Phenylglycine

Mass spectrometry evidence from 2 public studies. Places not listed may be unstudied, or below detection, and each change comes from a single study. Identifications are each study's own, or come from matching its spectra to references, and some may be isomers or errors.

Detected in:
• urine (Homo sapiens)  1 study
• blood (Homo sapiens)  1 study
• blood plasma (Homo sapiens)  1 study